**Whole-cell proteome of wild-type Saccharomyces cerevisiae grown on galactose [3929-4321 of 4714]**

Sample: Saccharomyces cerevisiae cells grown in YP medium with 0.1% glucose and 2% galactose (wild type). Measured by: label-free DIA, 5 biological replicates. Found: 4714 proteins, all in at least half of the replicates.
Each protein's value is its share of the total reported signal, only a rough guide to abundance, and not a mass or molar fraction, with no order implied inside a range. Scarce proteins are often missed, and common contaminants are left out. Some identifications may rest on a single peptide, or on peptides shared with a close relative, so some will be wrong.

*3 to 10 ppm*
ACM1, APC/C-CDH1 modulator 1
AFT1, Iron-regulated transcriptional activator AFT1
AHC1, Protein AHC1
AI2, Putative COX1/OXI3 intron 2 protein
AIM22, Putative lipoate-protein ligase A
AIM4, Altered inheritance of mitochondria protein 4
ALG14, UDP-N-acetylglucosamine transferase subunit ALG14
ALK2, Serine/threonine-protein kinase Haspin homolog ALK2
AME1, Inner kinetochore subunit AME1
APC11, Anaphase-promoting complex subunit 11
APC5, Anaphase-promoting complex subunit 5
APJ1, J domain-containing protein APJ1
APP1, Phosphatidate phosphatase APP1
ARE1, Sterol O-acyltransferase 1
ARG81, Arginine metabolism regulation protein II
ARP1, Centractin
ASA1, ASTRA-associated protein 1
ASH1, Transcriptional regulatory protein ASH1
ASI2, Protein ASI2
ASK1, DASH complex subunit ASK1
ATF2, Alcohol O-acetyltransferase 2
ATG1, Serine/threonine-protein kinase ATG1
ATG17, Autophagy-related protein 17
ATG23, Autophagy-related protein 23
ATG39, Autophagy-related protein 39
ATG45, Autophagy receptor ATG45
ATG5, Autophagy protein 5
ATG9, Autophagy-related protein 9
ATH1, Periplasmic acid trehalase ATH1
ATO2, Ammonia transport outward protein 2
ATP22, Mitochondrial translation factor ATP22
ATS1, Protein KTI13
ATX2, Metal homeostasis factor ATX2
AUR1, Inositol phosphorylceramide synthase catalytic subunit AUR1
AVT5, Vacuolar amino acid transporter 5
AVT6, Vacuolar amino acid transporter 6
BAS1, Myb-like DNA-binding protein BAS1
BBP1, Spindle pole component BBP1
BCK2, Protein BCK2
BIR1, Chromosomal passenger complex protein BIR1
BLI1, Biogenesis of lysosome-related organelles complex 1 subunit BLI1
BMT2, 25S rRNA (adenine(2142)-N(1))-methyltransferase
BOL3, BolA-like protein 3
BOR1, Boron transporter 1
BRL1, Nucleus export protein BRL1
BST1, GPI inositol-deacylase
BUD16, Putative pyridoxal kinase BUD16
CAD1, AP-1-like transcription factor YAP2
CBP1, Cytochrome B pre-mRNA-processing protein 1
CBS1, Cytochrome b translational activator protein CBS1, mitochondrial
CDC15, Cell division control protein 15
CDC23, Anaphase-promoting complex subunit CDC23
CDC27, Anaphase-promoting complex subunit CDC27
CDC7, Cell division control protein 7
CEP3, Centromere DNA-binding protein complex CBF3 subunit B
CHA4, Activatory protein CHA4
CIN8, Kinesin-like protein CIN8
COX14, Cytochrome c oxidase assembly protein COX14
COX18, Cytochrome c oxidase assembly protein COX18, mitochondrial
CPR4, Peptidyl-prolyl cis-trans isomerase CPR4
CSE4, Histone H3-like centromeric protein CSE4
CSF1, Protein CSF1
CSI1, Cop9 signalosome-interactor 1
CSM1, Monopolin complex subunit CSM1
CSN9, COP9 signalosome complex subunit 9
CUE1, Coupling of ubiquitin conjugation to ER degradation protein 1
CUE2, Endonuclease CUE2
CWC21, Pre-mRNA-splicing factor CWC21
DAL81, Transcriptional activator protein DAL81
DAT1, Oligo(A)/oligo(T)-binding protein
DBP1, ATP-dependent RNA helicase DBP1
DBR1, Lariat debranching enzyme
DCK1, DOCK-like protein 1
DCR2, Phosphatase DCR2
DGR2, 2-deoxy-glucose resistant protein 2
DSC2, DSC E3 ubiquitin ligase complex subunit 2
DSF2, Protein DSF2
ECM30, Protein ECM30
ECM9, Protein ECM9
EFM2, Protein-lysine N-methyltransferase EFM2
EGH1, Ergosteryl-beta-glucosidase
EMC3, ER membrane protein complex subunit 3
EMP65, Endoplasmic reticulum membrane protein 65
ENB1, Siderophore iron transporter ENB1
ENV11, Late endosome and vacuole interface protein 11
EPL1, Enhancer of polycomb-like protein 1
ERD1, Protein ERD1
ERP5, Protein ERP5
ERP6, Protein ERP6
ESL2, EST/SMG-like protein 2
ETP1, RING finger protein ETP1
EUC1, Transcription factor-like protein EUC1
FAR10, Factor arrest protein 10
FAR3, Factor arrest protein 3
FDH1, Formate dehydrogenase 1
FIR1, Factor interacting with REF2
FKH2, Fork head protein homolog 2
FMP32, Protein FMP32, mitochondrial
FMP46, Putative redox protein FMP46, mitochondrial
FMT1, Methionyl-tRNA formyltransferase, mitochondrial
FRE6, Ferric reductase transmembrane component 6
FYV10, GID complex subunit 9
GCR1, Glycolytic genes transcriptional activator GCR1
GEP4, Phosphatidylglycerophosphatase GEP4, mitochondrial
GEP5, Genetic interactor of prohibitin 5, mitochondrial
GFD2, Good for full DBP5 activity protein 2
GIS3, Protein GIS3
GPI2, Phosphatidylinositol N-acetylglucosaminyltransferase GPI2 subunit
GWT1, GPI-anchored wall transfer protein 1
GZF3, Protein GZF3
HAP5, Transcriptional activator HAP5
HES1, Oxysterol-binding protein homolog 5
HFL1, Vacuole membrane protein HFL1
HIM1, Protein HIM1
HIR1, Protein HIR1
HOS1, Histone deacetylase HOS1
HOT1, High-osmolarity-induced transcription protein 1
HPA2, Histone acetyltransferase HPA2
HRD1, ERAD-associated E3 ubiquitin-protein ligase HRD1
HRQ1, ATP-dependent helicase HRQ1
HSP30, 30 kDa heat shock protein
HSU1, Homocysteine/cysteine synthase
HUA1, Proline-rich protein HUA1
ICS2, Increased copper sensitivity protein 2
IDP3, Isocitrate dehydrogenase [NADP]
IES5, Ino eighty subunit 5
IGD1, Inhibitor of glycogen debranching 1
IKS1, Probable serine/threonine-protein kinase IKS1
IPT1, Inositolphosphotransferase 1
IRC19, Increased recombination centers protein 19
IRC20, Uncharacterized ATP-dependent helicase IRC20
IRC25, Proteasome chaperone 3
ISY1, Pre-mRNA-splicing factor ISY1
ITR1, Myo-inositol transporter 1
IZH2, ADIPOR-like receptor IZH2
JAC1, J-type co-chaperone JAC1, mitochondrial
JHD1, JmjC domain-containing histone demethylation protein 1
KAR3, Kinesin-like protein KAR3
KDX1, Serine/threonine-protein kinase KDX1
LAA2, Clathrin adapter accessory protein LAA2
LCD1, DNA damage checkpoint protein LCD1
LDB7, Chromatin structure-remodeling complex protein RSC14
LRE1, Laminarase-resistance protein LRE1
LSM3, LSM complex subunit LSM3
LST4, Protein LST4
LYS14, Lysine biosynthesis regulatory protein LYS14
MAC1, Metal-binding activator 1
MAG2, E3 ubiquitin-protein ligase MAG2
MAK31, N-alpha-acetyltransferase 38, NatC auxiliary subunit
MAK32, Protein MAK32
MCM10, Minichromosome maintenance protein 10
MCM22, Inner kinetochore subunit MCM22
MDM1, Structural protein MDM1
MDM32, Mitochondrial distribution and morphology protein 32
MEC1, Serine/threonine-protein kinase MEC1
MEC3, DNA damage checkpoint control protein MEC3
MED11, Mediator of RNA polymerase II transcription subunit 11
MED2, Mediator of RNA polymerase II transcription subunit 2
MED8, Mediator of RNA polymerase II transcription subunit 8
MEH1, Protein MEH1
MET28, Transcriptional activator of sulfur metabolism MET28
MET30, F-box protein MET30
MHF1, Inner kinetochore subunit MHF1
MIX17, Mitochondrial intermembrane space cysteine motif-containing protein MIX17
MKK2, MAP kinase kinase MKK2/SSP33
MNL1, ER degradation-enhancing alpha-mannosidase-like protein 1
MON1, Vacuolar fusion protein MON1
MPA43, Protein MPA43
MPH1, ATP-dependent DNA helicase MPH1
MPS2, Monopolar spindle protein 2
MPT5, Suppressor protein MPT5
MRK1, Serine/threonine-protein kinase MRK1
MRM2, rRNA methyltransferase 2, mitochondrial
MRP10, Small ribosomal subunit protein mS37
MRX4, MIOREX complex component 4
MRX5, MIOREX complex component 5
MSA1, G1-specific transcription factors activator MSA1
MSB4, GTPase-activating protein MSB4
MSN1, Protein MSN1
MSS1, tRNA modification GTPase MSS1, mitochondrial
MSS18, Protein MSS18
MST28/MST27, Multicopy suppressor of SEC21 protein 28
MTC2, Maintenance of telomere capping protein 2
MTC4, Maintenance of telomere capping protein 4
MTQ2, eRF1 methyltransferase catalytic subunit MTQ2
MUB1, MYND-type zinc finger protein MUB1
MUD1, U1 small nuclear ribonucleoprotein A
MUM2, Protein MUM2
MUS81, Crossover junction endonuclease MUS81
NAM8, Protein NAM8
NCS6, Cytoplasmic tRNA 2-thiolation protein 1
NDL1, Nuclear distribution protein nudE homolog 1
NGL3, Probable RNA exonuclease NGL3
NKP1, Inner kinetochore subunit NKP1
NMD4, Nonsense-mediated decay protein 4
NNT1, Protein N-terminal and lysine N-methyltransferase EFM7
NPR2, Nitrogen permease regulator 2
NRM1, Transcription factor NRM1
NSE1, Non-structural maintenance of chromosomes element 1
NTC20, Pre-mRNA-splicing factor NTC20
OAF1, Oleate-activated transcription factor 1
OAF3, Oleate activated transcription factor 3
OGG1, N-glycosylase/DNA lyase
OST5, Dolichyl-diphosphooligosaccharide--protein glycosyltransferase subunit OST5
PAC1, Nuclear distribution protein PAC1
PCK1, Phosphoenolpyruvate carboxykinase (ATP)
PCL7, PHO85 cyclin-7
PEP7, Vacuolar segregation protein PEP7
PER1, Protein PER1
PET122, Protein PET122, mitochondrial
PET494, COX3 mRNA-specific translational activator PET494
PEX5, Peroxisomal targeting signal receptor
PEX7, Peroxisomal targeting signal 2 receptor
PGA1, GPI mannosyltransferase 2 subunit PGA1
PHM8, Phosphate metabolism protein 8
PIB1, E3 ubiquitin-protein ligase PIB1
PIN3, [PSI+] inducibility protein 3
PIR1, Cell wall mannoprotein PIR1
PIR3, Cell wall mannoprotein PIR3
PMA2, Plasma membrane ATPase 2
PML39, Pre-mRNA leakage protein 39
POP3, Ribonucleases P/MRP protein subunit POP3
POP8, Ribonucleases P/MRP protein subunit POP8
POT1, 3-ketoacyl-CoA thiolase, peroxisomal
PPE1, Protein phosphatase methylesterase 1
PPQ1, Serine/threonine-protein phosphatase PPQ
PRM4, Pheromone-regulated membrane protein 4
PRP16, Pre-mRNA-splicing factor ATP-dependent RNA helicase PRP16
PRP3, U4/U6 small nuclear ribonucleoprotein PRP3
PRP38, Pre-mRNA-splicing factor 38
PRP42, U1 small nuclear ribonucleoprotein component PRP42
PRY2, Protein PRY2
PSF1, DNA replication complex GINS protein PSF1
PSF2, DNA replication complex GINS protein PSF2
PSK2, Serine/threonine-protein kinase PSK2
PTI1, Protein PTI1
PUS2, tRNA pseudouridine(27/28) synthase
PUS6, tRNA pseudouridine(31) synthase
PUT1, Proline dehydrogenase, mitochondrial
QDR3, Quinidine resistance protein 3
RAD1, DNA repair protein RAD1
RAD14, DNA repair protein RAD14
RAD17, DNA damage checkpoint control protein RAD17
RAD18, Postreplication repair E3 ubiquitin-protein ligase RAD18
RAD26, DNA repair and recombination protein RAD26
RAD4/PET127, DNA repair protein RAD4
RAD5, DNA repair protein RAD5
RAD9, DNA repair protein RAD9
RFM1, Repression factor of MSEs protein 1
RIM13, Calpain-like protease 1
RIM15, Serine/threonine-protein kinase RIM15
RLM1, Transcription factor RLM1
RMI1, RecQ-mediated genome instability protein 1
RPR2, Ribonuclease P protein subunit RPR2
RRG7, Required for respiratory growth protein 7, mitochondrial
RRG8, Required for respiratory growth protein 8, mitochondrial
RRI2, COP9 signalosome complex subunit 10
RRN5, RNA polymerase I-specific transcription initiation factor RRN5
RRN9, RNA polymerase I-specific transcription initiation factor RRN9
RTP1, RNA polymerase II assembly factor RTP1
RTS2, Zinc finger protein RTS2
RTT102, Regulator of Ty1 transposition protein 102
SAN1, Protein SAN1
SAS2, Histone acetyltransferase SAS2
SAW1, Single-strand annealing weakened protein 1
SBE2, Protein SBE2
SCC2, Sister chromatid cohesion protein 2
SCS3, Acyl-coenzyme A diphosphatase SCS3
SEC59, Dolichol kinase
SEM1, 26S proteasome complex subunit SEM1
SEN15, tRNA-splicing endonuclease subunit SEN15
SEN2, tRNA-splicing endonuclease subunit SEN2
SET1, Histone-lysine N-methyltransferase, H3 lysine-4 specific
SIP1, SNF1 protein kinase subunit beta-1
SIP3, Membrane-anchored lipid-binding protein SIP3
SIT1, Siderophore iron transporter 1
SKI7, Superkiller protein 7
SKM1, Serine/threonine-protein kinase SKM1
SLD2, DNA replication regulator SLD2
SLM3, Mitochondrial tRNA-specific 2-thiouridylase 1
SMF1, Manganese transporter SMF1
SML1, Ribonucleotide reductase inhibitor protein SML1
SNF8, Vacuolar-sorting protein SNF8
SNO3/SNO2, Probable pyridoxal 5'-phosphate synthase subunit SNO3
SNU66, 66 kDa U4/U6.U5 small nuclear ribonucleoprotein component
SPC24, Kinetochore protein SPC24
SPO12, Sporulation-specific protein 12
SPO7, Sporulation-specific protein SPO7
SPR1, Sporulation-specific glucan 1,3-beta-glucosidase
SPT4, Transcription elongation factor SPT4
SRL2, Protein SRL2
SRL3, Protein SRL3
SRN2, Protein SRN2
SRS2, ATP-dependent DNA helicase SRS2
SSK1, Osmolarity two-component system protein SSK1
SSN2, Mediator of RNA polymerase II transcription subunit 13
SSN3, Meiotic mRNA stability protein kinase SSN3
SSU1, Sulfite efflux pump SSU1
STB5, Protein STB5
STE14, Protein-S-isoprenylcysteine O-methyltransferase
STP4, Zinc finger protein STP4
SUT1, Sterol uptake protein 1
SWD1, COMPASS component SWD1
SWT1, Transcriptional protein SWT1
SYM1, Protein SYM1
SYT1, Arf guanine nucleotide exchange factor SYT1
TAF13, Transcription initiation factor TFIID subunit 13
TAF8, Transcription initiation factor TFIID subunit 8
TAH1, TPR repeat-containing protein associated with Hsp90
TCA17, TRAPP-associated protein TCA17
TDA9, Probable transcription factor TDA9
TEC1, Ty transcription activator TEC1
THI3, Thiamine metabolism regulatory protein THI3
TIM18, Mitochondrial import inner membrane translocase subunit TIM18
TOF2, Topoisomerase 1-associated factor 2
TRE2, Putative zinc metalloprotease TRE2
TTI2, TEL2-interacting protein 2
TUB4, Tubulin gamma chain
TUL1, Transmembrane E3 ubiquitin-protein ligase 1
TUS1, Rho1 guanine nucleotide exchange factor TUS1
TYE7, Transcription factor TYE7
UAF30, Upstream activation factor subunit UAF30
UBP11, Ubiquitin carboxyl-terminal hydrolase 11
UBP16, Ubiquitin carboxyl-terminal hydrolase 16
UBR2, E3 ubiquitin-protein ligase UBR2
ULS1, ATP-dependent helicase ULS1
URA10, Orotate phosphoribosyltransferase 2
URM1, Ubiquitin-related modifier 1
URN1, Pre-mRNA-splicing factor URN1
USV1, Nutrient and stress factor 1
VHC1, Vacuolar cation-chloride cotransporter 1
VHS2, Protein VHS2
VIR1, Protein virilizer
VPS38, Vacuolar protein sorting-associated protein 38
VPS72, Vacuolar protein sorting-associated protein 72
VPS8, Vacuolar protein sorting-associated protein 8
WSC2, Cell wall integrity and stress response component 2
XRS2, DNA repair protein XRS2
YAE1, Protein YAE1
YAR066W/YHR214W, Putative GPI-anchored protein YAR066W
YBL086C, Uncharacterized protein YBL086C
YCL002C, Putative uncharacterized protein YCL002C
YCT1, High affinity cysteine transporter
YDL057W, Putative uncharacterized protein YDL057W
YDL129W, Uncharacterized protein YDL129W
YDL177C, IMPACT family member YDL177C
YDL183C, Uncharacterized protein YDL183C
YDR541C, Putative uncharacterized oxidoreductase YDR541C
YEH2, Sterol esterase 2
YEL1, Guanine-nucleotide exchange factor YEL1
YET2, Endoplasmic reticulum transmembrane protein 2
YGL041W-A, Uncharacterized protein YGL041W-A, mitochondrial
YGR053C, Uncharacterized protein YGR053C
YGR126W, Uncharacterized protein YGR126W
YGR127W, Uncharacterized protein YGR127W
YHC1, U1 small nuclear ribonucleoprotein C
YHL008C, Uncharacterized transporter YHL008C
YHL017W, Uncharacterized membrane protein YHL071W
YHL018W, Putative pterin-4-alpha-carbinolamine dehydratase
YIL001W, Ankyrin repeat-containing protein YIL001W
YIL067C, Uncharacterized protein YIL067C
YJL218W, Putative acetyltransferase YJL218W
YJR011C, Uncharacterized protein YJR011C
YJR015W, Uncharacterized endoplasmic reticulum membrane protein YJR015W
YJR098C, Uncharacterized protein YJR098C
YJR124C, Uncharacterized membrane protein YJR124C
YKL133C, Protein MRG3-like
YLL054C, Uncharacterized transcriptional regulatory protein YLL054C
YLR149C, Uncharacterized protein YLR149C
YLR271W, Uncharacterized protein YLR271W
YLR278C, Uncharacterized transcriptional regulatory protein YLR278C
YLR283W, Uncharacterized protein YLR283W, mitochondrial
YMR087W, Probable ADP-ribose 1''-phosphate phosphatase YML087W
YMR1, Phosphoinositide 3-phosphatase
YMR155W, Uncharacterized membrane protein YMR155W
YMR253C, Uncharacterized membrane protein YMR253C
YMR265C, Uncharacterized protein YMR265C
YNG2, Chromatin modification-related protein YNG2
YNL058C, Vacuolar membrane protein YNL058C
YNL092W, Carnosine N-methyltransferase
YNL165W, Uncharacterized protein YNL165W
YNL194C, Uncharacterized plasma membrane protein YNL194C
YNR066C, Uncharacterized membrane glycoprotein YNR066C
YOR296W, Uncharacterized protein YOR296W
YPC1, Alkaline ceramidase YPC1
YPQ2, Vacuolar arginine/histidine antiporter YPQ2
YPR022C, Zinc finger protein YPR022C
YPR114W, Uncharacterized TLC domain-containing protein YPR114W
YPS6, Aspartic proteinase yapsin-6
YPS7, Aspartic proteinase yapsin-7
YRR1, Zinc finger transcription factor YRR1
YVC1, Calcium channel YVC1
ZDS2, Protein ZDS2